Oryza sativa COMT Flavone 3'-O-methyltransferase 1

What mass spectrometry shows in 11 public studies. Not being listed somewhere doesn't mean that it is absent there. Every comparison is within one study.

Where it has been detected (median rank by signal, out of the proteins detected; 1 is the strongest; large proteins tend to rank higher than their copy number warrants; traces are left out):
- shoot — rank 47 of 4300 (1 study)
- shoot (Oryza sativa with Rhizoctonia solani) — rank 49 of 4300 (1 study)
- seedling — rank 110 of 4200 (1 study)
- leaf — rank 200 of 6200 (7 studies, 33 to 5100)
- leaf (Oryza sativa with Schizotetranychus oryzae) — rank 69 of 510 (1 study)
- seed — rank 840 of 6000 (1 study)
- anther — rank 1100 of 2000 (1 study)

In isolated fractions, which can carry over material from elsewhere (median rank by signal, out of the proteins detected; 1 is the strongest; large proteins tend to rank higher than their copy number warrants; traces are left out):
- leaf, plasma membrane — rank 170 of 2000 (1 study)
- shoot, extracellular vesicles — rank 380 of 3900 (1 study)
- shoot, extracellular vesicles (Oryza sativa with Rhizoctonia solani) — rank 480 of 3300 (1 study)

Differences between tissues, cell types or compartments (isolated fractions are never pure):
- seed vs leaf — Oryza sativa — 9.6× lower (n=3)